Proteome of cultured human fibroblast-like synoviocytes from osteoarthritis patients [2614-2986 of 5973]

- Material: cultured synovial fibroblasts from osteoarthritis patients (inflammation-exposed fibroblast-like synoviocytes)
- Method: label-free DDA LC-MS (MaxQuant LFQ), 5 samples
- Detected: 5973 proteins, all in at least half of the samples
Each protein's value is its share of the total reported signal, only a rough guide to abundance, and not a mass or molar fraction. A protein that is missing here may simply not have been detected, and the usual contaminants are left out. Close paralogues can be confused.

Serine/threonine-protein phosphatase 4 regulatory subunit 1 (PPP4R1): 27 ppm; Echinoderm microtubule-associated protein-like 1 (EML1): 27 ppm; 5'-AMP-activated protein kinase subunit beta-2 (PRKAB2): 27 ppm; Alpha-1,3/1,6-mannosyltransferase ALG2 (ALG2): 27 ppm; tRNA N6-adenosine threonylcarbamoyltransferase (OSGEP): 27 ppm; Cytosolic Fe-S cluster assembly factor NUBP1 (NUBP1): 27 ppm; ATP-dependent zinc metalloprotease YME1L1 (YME1L1): 27 ppm; NADH dehydrogenase [ubiquinone] 1 beta subcomplex subunit 4 (NDUFB4): 27 ppm; Pseudouridine-5'-phosphatase (PUDP): 27 ppm; Small ribosomal subunit protein mS40 (MRPS18B): 27 ppm; Acetyl-coenzyme A synthetase, cytoplasmic (ACSS2): 27 ppm; GTP-binding protein Rheb (RHEB): 27 ppm; Biorientation of chromosomes in cell division protein 1-like 1 (BOD1L1): 27 ppm; U6 snRNA-associated Sm-like protein LSm8 (LSM8): 27 ppm; Vacuolar protein sorting-associated protein 51 homolog (VPS51): 27 ppm; Ras-related protein Rab-12 (RAB12): 27 ppm; COMM domain-containing protein 4 (COMMD4): 27 ppm; Serine dehydratase-like (SDSL): 27 ppm; Protein-tyrosine kinase 2-beta (PTK2B): 27 ppm; Prostaglandin E synthase (PTGES): 27 ppm; FERM domain-containing protein 8 (FRMD8): 27 ppm; Integrin beta-like protein 1 (ITGBL1): 27 ppm; ATP-dependent RNA helicase DDX18 (DDX18): 27 ppm; Plasminogen activator inhibitor 1 (SERPINE1): 27 ppm.
Receptor-interacting serine/threonine-protein kinase 1 (RIPK1): 27 ppm; Growth hormone-inducible transmembrane protein (GHITM): 27 ppm; Caveolin-2 (CAV2): 27 ppm; Vacuolar protein sorting-associated protein 26C (VPS26C): 27 ppm; Core-binding factor subunit beta (CBFB): 27 ppm; D-aminoacyl-tRNA deacylase 1 (DTD1): 27 ppm; Proteasomal ubiquitin receptor ADRM1 (ADRM1): 27 ppm; Translation initiation factor eIF2B subunit epsilon (EIF2B5): 27 ppm; Focal adhesion kinase 1 (PTK2): 27 ppm; Kinesin-like protein KIF2A (KIF2A): 27 ppm; Ataxin-2 (ATXN2): 27 ppm; Outer mitochondrial transmembrane helix translocase (ATAD1): 27 ppm; ATP-dependent DNA/RNA helicase DHX36 (DHX36): 27 ppm; Biglycan (BGN): 27 ppm; RNA-binding protein with multiple splicing (RBPMS): 27 ppm; Galactose-1-phosphate uridylyltransferase (GALT): 27 ppm; Corrinoid adenosyltransferase MMAB (MMAB): 26 ppm; BPTF-associated chromatin complex component 1 (BACC1): 26 ppm; 5'-AMP-activated protein kinase subunit beta-1 (PRKAB1): 26 ppm; Sodium bicarbonate cotransporter 3 (SLC4A7): 26 ppm; Receptor-type tyrosine-protein phosphatase S (PTPRS): 26 ppm; NudC domain-containing protein 2 (NUDCD2): 26 ppm; Paraneoplastic antigen Ma2 (PNMA2): 26 ppm; Serpin B8 (SERPINB8): 26 ppm.
SNW domain-containing protein 1 (SNW1): 26 ppm; Charged multivesicular body protein 2b (CHMP2B): 26 ppm, seen in 4 of 5; Triple functional domain protein (TRIO): 26 ppm; Proline-rich AKT1 substrate 1 (AKT1S1): 26 ppm; Fibroblast growth factor 2 (FGF2): 26 ppm; Vesicle-associated membrane protein 5 (VAMP5): 26 ppm; Glutathione peroxidase 7 (GPX7): 26 ppm; Peptidyl-prolyl cis-trans isomerase-like 3 (PPIL3): 26 ppm; Transmembrane emp24 domain-containing protein 1 (TMED1): 26 ppm; Monocyte differentiation antigen CD14 (CD14): 26 ppm; Ran-binding protein 3 (RANBP3): 26 ppm; Coiled-coil domain-containing protein 50 (CCDC50): 26 ppm; E3 ubiquitin-protein ligase synoviolin (SYVN1): 26 ppm; Galectin-3-binding protein (LGALS3BP): 26 ppm; Phosphoribosyl pyrophosphate synthase-associated protein 2 (PRPSAP2): 26 ppm; Histone deacetylase complex subunit SAP18 (SAP18): 26 ppm; Cytochrome c oxidase assembly factor 3 homolog, mitochondrial (COA3): 26 ppm; Ribonucleoprotein PTB-binding 1 (RAVER1): 26 ppm; Sodium/potassium-transporting ATPase subunit beta-1 (ATP1B1): 26 ppm; Multiple coagulation factor deficiency protein 2 (MCFD2): 26 ppm; Lambda-crystallin homolog (CRYL1): 26 ppm; Parafibromin (CDC73): 26 ppm; Lumican (LUM): 26 ppm; Charged multivesicular body protein 6 (CHMP6): 26 ppm.
Pterin-4-alpha-carbinolamine dehydratase (PCBD1): 26 ppm; Melanoma inhibitory activity protein 2 (MIA2): 26 ppm; Ethanolamine-phosphate cytidylyltransferase (PCYT2): 26 ppm; Mitochondrial carrier homolog 1 (MTCH1): 26 ppm; Slit homolog 1 protein (SLIT1): 26 ppm, seen in 4 of 5; Porphobilinogen deaminase (HMBS): 25 ppm; Ubiquitin-like protein ISG15 (ISG15): 25 ppm; HEAT repeat-containing protein 5A (HEATR5A): 25 ppm; Cyclin-G-associated kinase (GAK): 25 ppm; TSC22 domain family protein 1 (TSC22D1): 25 ppm; Leucine--tRNA ligase, mitochondrial (LARS2): 25 ppm; SRA stem-loop-interacting RNA-binding protein, mitochondrial (SLIRP): 25 ppm; Very long chain fatty acid elongase 1 (ELOVL1): 25 ppm; HEAT repeat-containing protein 1 (HEATR1): 25 ppm; Ankyrin repeat domain-containing protein 13A (ANKRD13A): 25 ppm; Ragulator complex protein LAMTOR2 (LAMTOR2): 25 ppm; Integrin beta-3 (ITGB3): 25 ppm; Methionine aminopeptidase 2 (METAP2): 25 ppm; COMM domain-containing protein 5 (COMMD5): 25 ppm; NAD kinase 2, mitochondrial (NADK2): 25 ppm; CCA tRNA nucleotidyltransferase 1, mitochondrial (TRNT1): 25 ppm; DnaJ homolog subfamily C member 1 (DNAJC1): 25 ppm; Golgi SNAP receptor complex member 2 (GOSR2): 25 ppm; Hyccin (HYCC1): 25 ppm.
Aspartate--tRNA ligase, mitochondrial (DARS2): 25 ppm; Lethal(2) giant larvae protein homolog 1 (LLGL1): 25 ppm; SH3 domain-binding protein 4 (SH3BP4): 25 ppm; Sphingomyelin phosphodiesterase 4 (SMPD4): 25 ppm; Glycine cleavage system H protein, mitochondrial (GCSH): 25 ppm; Macrosialin (CD68): 25 ppm; Microtubule-associated protein RP/EB family member 2 (MAPRE2): 25 ppm; Sorting nexin-21 (SNX21): 25 ppm; Methylthioribose-1-phosphate isomerase (MRI1): 25 ppm; Vacuolar protein sorting-associated protein 33B (VPS33B): 25 ppm; Probable E3 ubiquitin-protein ligase IRF2BPL (IRF2BPL): 25 ppm; Adipocyte enhancer-binding protein 1 (AEBP1): 25 ppm; Alpha-ketoglutarate dehydrogenase component 4 (KGD4): 25 ppm; Zinc finger Ran-binding domain-containing protein 2 (ZRANB2): 25 ppm; Ubiquitin conjugation factor E4 A (UBE4A): 25 ppm; Protein CIP2A (CIP2A): 25 ppm, seen in 3 of 5; Armadillo repeat-containing protein 8 (ARMC8): 25 ppm; Thiopurine S-methyltransferase (TPMT): 25 ppm; CCR4-NOT transcription complex subunit 9 (CNOT9): 25 ppm; Holocytochrome c-type synthase (HCCS): 25 ppm; Exportin-5 (XPO5): 25 ppm; Charged multivesicular body protein 2a (CHMP2A): 25 ppm; Anthrax toxin receptor 1 (ANTXR1): 25 ppm; UDP-glucose 4-epimerase (GALE): 25 ppm.
Proteasome subunit beta type-9 (PSMB9): 25 ppm; V-type proton ATPase subunit D (ATP6V1D): 25 ppm; Rab GTPase-binding effector protein 2 (RABEP2): 25 ppm; Mothers against decapentaplegic homolog 4 (SMAD4): 25 ppm; Torsin-1A (TOR1A): 25 ppm; NAD(P)H oxidoreductase RTN4IP1, mitochondrial (RTN4IP1): 25 ppm; Protein disulfide isomerase CRELD2 (CRELD2): 25 ppm; Acireductone dioxygenase (ADI1): 24 ppm; Glucose-induced degradation protein 8 homolog (GID8): 24 ppm; FLYWCH family member 2 (FLYWCH2): 24 ppm; Pre-mRNA-processing factor 40 homolog A (PRPF40A): 24 ppm; Protein MIX23 (MIX23): 24 ppm; Ras-related protein Ral-A (RALA): 24 ppm; Tumor necrosis factor receptor type 1-associated DEATH domain protein (TRADD): 24 ppm; Huntingtin (HTT): 24 ppm; Ras-related protein Rab-5A (RAB5A): 24 ppm; Cytochrome c oxidase assembly factor 6 homolog (COA6): 24 ppm; Delta(24)-sterol reductase (DHCR24): 24 ppm; DCN1-like protein 1 (DCUN1D1): 24 ppm; Collagen triple helix repeat-containing protein 1 (CTHRC1): 24 ppm; COP9 signalosome complex subunit 7b (COPS7B): 24 ppm; Sorting nexin-27 (SNX27): 24 ppm; Leucine-rich repeat-containing protein 57 (LRRC57): 24 ppm; Ribosome biogenesis regulatory protein homolog (RRS1): 24 ppm.
U4/U6 small nuclear ribonucleoprotein Prp4 (PRPF4): 24 ppm; DnaJ homolog subfamily B member 2 (DNAJB2): 24 ppm; WD repeat-containing protein 11 (WDR11): 24 ppm; Small ribosomal subunit protein mS35 (MRPS35): 24 ppm; WD repeat-containing protein 18 (WDR18): 24 ppm; Serine/threonine-protein phosphatase PP1-gamma catalytic subunit (PPP1CC): 24 ppm; Mitochondrial import inner membrane translocase subunit Tim8 A (TIMM8A): 24 ppm; Symplekin (SYMPK): 24 ppm; Endoplasmic reticulum lectin 1 (ERLEC1): 24 ppm; NADH dehydrogenase [ubiquinone] iron-sulfur protein 4, mitochondrial (NDUFS4): 24 ppm; Pseudouridylate synthase 7 homolog (PUS7): 24 ppm; ATP-dependent RNA helicase SUPV3L1, mitochondrial (SUPV3L1): 24 ppm; Small ribosomal subunit protein mS34 (MRPS34): 24 ppm; Nuclear pore complex protein Nup107 (NUP107): 24 ppm; N-acylneuraminate cytidylyltransferase (CMAS): 24 ppm; MICAL-like protein 2 (MICALL2): 24 ppm; E3 ubiquitin-protein ligase CHIP (STUB1): 24 ppm; Lysophosphatidylcholine acyltransferase 1 (LPCAT1): 24 ppm; TRPM8 channel-associated factor 1 (TCAF1): 24 ppm; Splicing factor 3B subunit 6 (SF3B6): 24 ppm; U8 snoRNA-decapping enzyme (NUDT16): 24 ppm; Protein Smaug homolog 2 (SAMD4B): 24 ppm; Serine/arginine-rich splicing factor 5 (SRSF5): 24 ppm; Retinol dehydrogenase 10 (RDH10): 24 ppm.
Calcyphosin (CAPS): 24 ppm; NADH dehydrogenase [ubiquinone] 1 beta subcomplex subunit 1 (NDUFB1): 24 ppm; Cytoplasmic dynein 2 heavy chain 1 (DYNC2H1): 24 ppm; GPI-anchor transamidase component PIGT (PIGT): 24 ppm; ATP-dependent Clp protease proteolytic subunit, mitochondrial (CLPP): 24 ppm; Importin subunit alpha-1 (KPNA2): 24 ppm; ER membrane protein complex subunit 2 (EMC2): 24 ppm; Pyruvate dehydrogenase protein X component, mitochondrial (PDHX): 24 ppm; Intercellular adhesion molecule 1 (ICAM1): 24 ppm; Butyrophilin subfamily 3 member A3 (BTN3A3): 24 ppm; GRIP1-associated protein 1 (GRIPAP1): 24 ppm; Secretory carrier-associated membrane protein 4 (SCAMP4): 24 ppm; Platelet-derived growth factor receptor alpha (PDGFRA): 24 ppm; Antigen peptide transporter 1 (TAP1): 24 ppm; Vacuolar protein-sorting-associated protein 36 (VPS36): 23 ppm; CD99 antigen-like protein 2 (CD99L2): 23 ppm; Ectopic P granules protein 5 homolog (EPG5): 23 ppm; E3 ubiquitin-protein ligase UBR1 (UBR1): 23 ppm; Protein mono-ADP-ribosyltransferase PARP14 (PARP14): 23 ppm; RalBP1-associated Eps domain-containing protein 1 (REPS1): 23 ppm; Ribonuclease T2 (RNASET2): 23 ppm; Slit homolog 3 protein (SLIT3): 23 ppm; Deoxyribonuclease TATDN1 (TATDN1): 23 ppm; Serine/arginine repetitive matrix protein 1 (SRRM1): 23 ppm.
Inositol 1,4,5-trisphosphate receptor-interacting protein-like 2 (ITPRIPL2): 23 ppm; Serine/threonine-protein kinase D1 (PRKD1): 23 ppm; Ubiquitin-conjugating enzyme E2 R2 (UBE2R2): 23 ppm; SH2 domain-containing protein 4A (SH2D4A): 23 ppm; Dolichol-phosphate mannosyltransferase subunit 3 (DPM3): 23 ppm; E3 ubiquitin-protein ligase CBL (CBL): 23 ppm; BAG family molecular chaperone regulator 5 (BAG5): 23 ppm; ATP synthase F(0) complex subunit 8 (MT-ATP8): 23 ppm; Tyrosine-protein phosphatase non-receptor type 12 (PTPN12): 23 ppm; Lipase maturation factor 2 (LMF2): 23 ppm; Cysteine dioxygenase type 1 (CDO1): 23 ppm; RNA-binding protein 8A (RBM8A): 23 ppm; Biogenesis of lysosome-related organelles complex 1 subunit 6 (BLOC1S6): 23 ppm; DBH-like monooxygenase protein 1 (MOXD1): 23 ppm; Mitochondrial glutamate carrier 1 (SLC25A22): 23 ppm; Small nuclear ribonucleoprotein E (SNRPE): 23 ppm; Rab GTPase-binding effector protein 1 (RABEP1): 23 ppm; NADH dehydrogenase [ubiquinone] 1 beta subcomplex subunit 5, mitochondrial (NDUFB5): 23 ppm; AT-rich interactive domain-containing protein 2 (ARID2): 23 ppm, seen in 4 of 5; SPATS2-like protein (SPATS2L): 23 ppm; Short-chain dehydrogenase/reductase 3 (DHRS3): 23 ppm; Wolframin (WFS1): 23 ppm; Actin-binding LIM protein 1 (ABLIM1): 23 ppm; Calcium uptake protein 1, mitochondrial (MICU1): 23 ppm.
Sialate O-acetylesterase (SIAE): 23 ppm; ATPase inhibitor, mitochondrial (ATP5IF1): 23 ppm; COMM domain-containing protein 1 (COMMD1): 23 ppm; Protein Hikeshi (HIKESHI): 23 ppm; Cytokine-like nuclear factor N-PAC (GLYR1): 23 ppm; Overexpressed in colon carcinoma 1 protein (OCC1): 23 ppm; Kin of IRRE-like protein 1 (KIRREL1): 23 ppm; E3 ubiquitin-protein ligase RNF114 (RNF114): 23 ppm; Peptidyl-prolyl cis-trans isomerase G (PPIG): 23 ppm; Pre-mRNA-splicing factor SPF27 (BCAS2): 23 ppm; Ras-related GTP-binding protein C (RRAGC): 23 ppm; PCI domain-containing protein 2 (PCID2): 23 ppm; Large ribosomal subunit protein mL38 (MRPL38): 23 ppm; TBC1 domain family member 17 (TBC1D17): 23 ppm; RNA-binding protein 15 (RBM15): 23 ppm; Intracellular hyaluronan-binding protein 4 (HABP4): 23 ppm; Endoplasmic reticulum aminopeptidase 2 (ERAP2): 23 ppm; Coiled-coil and C2 domain-containing protein 1A (CC2D1A): 23 ppm; Pleckstrin homology-like domain family B member 2 (PHLDB2): 23 ppm; TBC1 domain family member 24 (TBC1D24): 23 ppm; Zinc finger CCCH domain-containing protein 15 (ZC3H15): 23 ppm; Mitochondrial import inner membrane translocase subunit Tim10 (TIMM10): 23 ppm; Multiple PDZ domain protein (MPDZ): 23 ppm; Centrin-2 (CETN2): 23 ppm.
Secernin-3 (SCRN3): 23 ppm; Charged multivesicular body protein 3 (CHMP3): 22 ppm; Large ribosomal subunit protein mL62 (MRPL58): 22 ppm; Cyclin-Y (CCNY): 22 ppm; RRM domain-containing protein (M0QYT0): 22 ppm; Synapse-associated protein 1 (SYAP1): 22 ppm; Tetratricopeptide repeat protein 1 (TTC1): 22 ppm; Engulfment and cell motility protein 1 (ELMO1): 22 ppm; Bifunctional epoxide hydrolase 2 (EPHX2): 22 ppm; Lipid scramblase CLPTM1L (CLPTM1L): 22 ppm; Adrenodoxin, mitochondrial (FDX1): 22 ppm; Probable ATP-dependent RNA helicase DDX23 (DDX23): 22 ppm; Rho GTPase-activating protein 21 (ARHGAP21): 22 ppm; Protein YIPF5 (YIPF5): 22 ppm; Phosphoribosyl pyrophosphate synthase-associated protein 1 (PRPSAP1): 22 ppm; Small ribosomal subunit protein uS7m (MRPS7): 22 ppm; Cyclin-dependent kinase 11A (CDK11A): 22 ppm; Ankyrin repeat domain-containing protein 35 (ANKRD35): 22 ppm; Protein mono-ADP-ribosyltransferase PARP9 (PARP9): 22 ppm; NFU1 iron-sulfur cluster scaffold homolog, mitochondrial (NFU1): 22 ppm; Large ribosomal subunit protein eL43 (RPL37A): 22 ppm; Ras-related protein Rab-9A (RAB9A): 22 ppm; Small ribosomal subunit protein mS23 (MRPS23): 22 ppm; NADH dehydrogenase [ubiquinone] iron-sulfur protein 6, mitochondrial (NDUFS6): 22 ppm.
Armadillo repeat-containing protein 10 (ARMC10): 22 ppm; Mitochondrial intermediate peptidase (MIPEP): 22 ppm; Docking protein 1 (DOK1): 22 ppm; Guanine nucleotide-binding protein G(i) subunit alpha-3 (GNAI3): 22 ppm; Phosphatidylinositol 4-phosphate 5-kinase type-1 gamma (PIP5K1C): 22 ppm; Protein Dr1 (DR1): 22 ppm; Mitochondrial import receptor subunit TOM7 homolog (TOMM7): 22 ppm; Transcription and mRNA export factor ENY2 (ENY2): 22 ppm; Alanine--tRNA ligase, mitochondrial (AARS2): 22 ppm; Interferon regulatory factor 2-binding protein 2 (IRF2BP2): 22 ppm; GTP-binding protein 4 (GTPBP4): 22 ppm; RNA cytidine acetyltransferase (NAT10): 22 ppm; BRISC and BRCA1-A complex member 1 (BABAM1): 22 ppm; Mapk-regulated corepressor-interacting protein 1 (MCRIP1): 22 ppm; Signal-induced proliferation-associated 1-like protein 1 (SIPA1L1): 22 ppm; Myotubularin-related protein 13 (SBF2): 22 ppm; Exosome complex exonuclease RRP44 (DIS3): 22 ppm; E3 ubiquitin-protein ligase DTX3L (DTX3L): 22 ppm; Leucine carboxyl methyltransferase 1 (LCMT1): 21 ppm; Methylcrotonoyl-CoA carboxylase subunit alpha, mitochondrial (MCCC1): 21 ppm; FMR1-interacting protein NUFIP2 (NUFIP2): 21 ppm; CCR4-NOT transcription complex subunit 2 (CNOT2): 21 ppm; PITH domain-containing protein 1 (PITHD1): 21 ppm; DnaJ homolog subfamily C member 5 (DNAJC5): 21 ppm.
Proteasome subunit beta type-10 (PSMB10): 21 ppm; Syntaxin-2 (STX2): 21 ppm; PX domain-containing protein kinase-like protein (PXK): 21 ppm; Intraflagellar transport protein 27 homolog (IFT27): 21 ppm; 1-acyl-sn-glycerol-3-phosphate acyltransferase alpha (AGPAT1): 21 ppm; F-BAR domain only protein 2 (FCHO2): 21 ppm; Disintegrin and metalloproteinase domain-containing protein 17 (ADAM17): 21 ppm; Glycosylated lysosomal membrane protein (GLMP): 21 ppm; Ubiquitin-conjugating enzyme E2 C (UBE2C): 21 ppm, seen in 4 of 5; Hepatoma-derived growth factor-related protein 3 (HDGFL3): 21 ppm; Synaptosomal-associated protein 29 (SNAP29): 21 ppm; Integral membrane protein 2B (ITM2B): 21 ppm; RAC-beta serine/threonine-protein kinase (AKT2): 21 ppm; Anthrax toxin receptor 2 (ANTXR2): 21 ppm; HLA class I histocompatibility antigen, alpha chain G (HLA-G): 21 ppm, seen in 4 of 5; Small ribosomal subunit protein uS5m (MRPS5): 21 ppm; Triple QxxK/R motif-containing protein (TRIQK): 21 ppm; Numb-like protein (NUMBL): 21 ppm; Ras GTPase-activating protein 3 (RASA3): 21 ppm; SLC35A4 upstream open reading frame protein (SLC35A4): 21 ppm; RNA-binding protein with serine-rich domain 1 (RNPS1): 21 ppm; BCAS3 microtubule associated cell migration factor (BCAS3): 21 ppm; Large ribosomal subunit protein uL10m (MRPL10): 21 ppm; Phosphoinositide 3-kinase regulatory subunit 4 (PIK3R4): 21 ppm.
U5 small nuclear ribonucleoprotein 40 kDa protein (SNRNP40): 21 ppm; DNA-directed RNA polymerase II subunit GRINL1A, isoforms 4/5 (POLR2M): 21 ppm; E3 ubiquitin-protein ligase TRIM4 (TRIM4): 21 ppm; Protein bicaudal D homolog 2 (BICD2): 21 ppm; 5-oxoprolinase (OPLAH): 21 ppm; Phosphatidylserine lipase ABHD16A (ABHD16A): 21 ppm; Autophagy protein 5 (ATG5): 21 ppm; Peptidyl-tRNA hydrolase 2, mitochondrial (PTRH2): 21 ppm; HLA class I histocompatibility antigen, B alpha chain (HLA-B): 21 ppm; Laminin subunit alpha-4 (LAMA4): 21 ppm; Double-strand-break repair protein rad21 homolog (RAD21): 21 ppm; Immunoglobulin-binding protein 1 (IGBP1): 21 ppm; CD82 antigen (CD82): 21 ppm; Tyrosine-protein phosphatase non-receptor type 9 (PTPN9): 21 ppm; Elongation factor Ts, mitochondrial (TSFM): 21 ppm; LanC-like protein 2 (LANCL2): 21 ppm; Oxysterol-binding protein-related protein 9 (OSBPL9): 21 ppm; Derlin-1 (DERL1): 21 ppm; Ankyrin repeat and MYND domain-containing protein 2 (ANKMY2): 20 ppm; SCY1-like protein 2 (SCYL2): 20 ppm; Pre-mRNA-splicing factor ATP-dependent RNA helicase PRP16 (DHX38): 20 ppm; Alpha-galactosidase A (GLA): 20 ppm; NADH dehydrogenase [ubiquinone] 1 beta subcomplex subunit 11, mitochondrial (NDUFB11): 20 ppm; IgG receptor FcRn large subunit p51 (FCGRT): 20 ppm.
Dual E2 ubiquitin-conjugating enzyme/E3 ubiquitin-protein ligase BIRC6 (BIRC6): 20 ppm; BH3-interacting domain death agonist (BID): 20 ppm; Mini-chromosome maintenance complex-binding protein (MCMBP): 20 ppm; Excitatory amino acid transporter 1 (SLC1A3): 20 ppm; Dolichyl-diphosphooligosaccharide--protein glycosyltransferase subunit TMEM258 (TMEM258): 20 ppm; c-Myc-binding protein (MYCBP): 20 ppm; Ribosomal biogenesis protein LAS1L (LAS1L): 20 ppm; Vam6/Vps39-like protein (VPS39): 20 ppm; Glycosyltransferase 8 domain-containing protein 2 (GLT8D2): 20 ppm; Large ribosomal subunit protein uL15m (MRPL15): 20 ppm; Gamma-aminobutyric acid receptor-associated protein-like 1 (GABARAPL1): 20 ppm; E3 ubiquitin-protein ligase RBX1 (RBX1): 20 ppm; Solute carrier family 38 member 10 (SLC38A10): 20 ppm; Rab5 GDP/GTP exchange factor (RABGEF1): 20 ppm; Deoxyhypusine hydroxylase (DOHH): 20 ppm; Eukaryotic translation initiation factor 2D (EIF2D): 20 ppm; Tetratricopeptide repeat protein 28 (TTC28): 20 ppm; Neuronal growth regulator 1 (NEGR1): 20 ppm; Kinesin light chain 2 (KLC2): 20 ppm; Protein 4.1 (EPB41): 20 ppm; Gamma-tubulin complex component 3 (TUBGCP3): 20 ppm; Exosome RNA helicase MTR4 (MTREX): 20 ppm; Serine/threonine-protein kinase TAO1 (TAOK1): 20 ppm; Glycoprotein-N-acetylgalactosamine 3-beta-galactosyltransferase 1 (C1GALT1): 20 ppm.
Plexin-B1 (PLXNB1): 20 ppm; Myeloid leukemia factor 2 (MLF2): 20 ppm; Signal peptidase complex subunit 3 (SPCS3): 20 ppm; Fructose-1,6-bisphosphatase 1 (FBP1): 20 ppm; Endothelin-converting enzyme 1 (ECE1): 20 ppm; vitamin-K-epoxide reductase (warfarin-sensitive) (VKORC1L1): 20 ppm; Cytochrome P450 20A1 (CYP20A1): 20 ppm; Mechanosensitive cation channel TMEM63A (TMEM63A): 20 ppm; KIF-binding protein (KIFBP): 20 ppm; Calcium uptake protein 2, mitochondrial (MICU2): 20 ppm; SLIT-ROBO Rho GTPase-activating protein 2 (SRGAP2): 20 ppm; Protein cornichon homolog 4 (CNIH4): 20 ppm; Filamin-binding LIM protein 1 (FBLIM1): 20 ppm.